# Protein changes from decellularization of pig vocal fold

Pig vocal folds were decellularized by salt lysis and then repeated nuclease and isopropanol treatments, and compared with native vocal fold tissue. Decellularization is meant to remove cells, nucleic acids and soluble proteins while keeping the structural matrix.

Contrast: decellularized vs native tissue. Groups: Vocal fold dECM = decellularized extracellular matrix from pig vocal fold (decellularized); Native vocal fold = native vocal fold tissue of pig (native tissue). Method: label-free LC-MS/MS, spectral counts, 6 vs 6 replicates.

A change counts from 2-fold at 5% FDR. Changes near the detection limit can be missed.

Of 2357 proteins tested, none was higher and 27 lower in “Vocal fold dECM” than in “Native vocal fold”.

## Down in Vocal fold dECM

| Id | Name | Fold | Consistent replicates |
| --- | --- | --- | --- |
| HPX | Hemopexin | 20-fold | 6/6 |
| CP | Ceruloplasmin | 19-fold | 6/6 |
| A2M | Alpha-2-macroglobulin | 18-fold | 6/6 |
| LTA4H | Leukotriene A(4) hydrolase | 16-fold | 6/6 |
| A0A8D0Z886 | Serpin domain-containing protein | 11-fold | 6/6 |
| RPS19 | Small ribosomal subunit protein eS19 | 11-fold | 6/6 |
| LOC396684 | Serpin domain-containing protein | 9.9-fold | 6/6 |
| A0A8D1EPS0 | Alpha-2-HS-glycoprotein | 8.2-fold | 6/6 |
| A0A8D1Y974 | Albumin | 8-fold | 6/6 |
| PKM | Multifunctional fusion protein | 7.9-fold | 6/6 |
| A0A480RHT1 | Complement C3 | 6.7-fold | 6/6 |
| LAP3 | Cytosol aminopeptidase | 6.7-fold | 6/6 |
| ALDOA | Fructose-bisphosphate aldolase | 6.6-fold | 6/6 |
| IGHG3 | IgG heavy chian constant region | 6.6-fold | 6/6 |
| MDH1 | Malate dehydrogenase, cytoplasmic | 6.2-fold | 6/6 |
| H2AC15 | Histone H2A | 4.1-fold | 6/6 |
| H2AC21 | Histone H2A | 3.9-fold | 6/6 |
| HSPA8 | Heat shock protein family A (Hsp70) member 8 | 3.7-fold | 6/6 |

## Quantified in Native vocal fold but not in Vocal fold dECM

| Gene or accession | Protein | Replicates detected |
| --- | --- | --- |
| PZP | PZP alpha-2-macroglobulin like | 6/6 |
| AKR1B1 | Aldo-keto reductase family 1 member B1 | 6/6 |
| SOD1 | Superoxide dismutase [Cu-Zn] | 6/6 |
| INHCA | Inhibitor of carbonic anhydrase | 6/6 |
| AGT | Angiotensinogen | 6/6 |
| CA1 | Carbonic anhydrase | 6/6 |
| A0A480W4S2 | Alpha-1-acid glycoprotein | 6/6 |
| FETUB | Fetuin B | 6/6 |
| A0A480TLF3 | Complement factor H isoform a | 6/6 |

The proteins lost are mostly plasma proteins, including hemopexin, ceruloplasmin, alpha-2-macroglobulin, albumin, serpins, fetuins, complement C3 and factor H, and IgG. This is consistent with soluble blood-derived proteins being washed out. Soluble cytosolic enzymes such as pyruvate kinase, aldolase A, malate dehydrogenase 1 and SOD1 also fall, as do histones.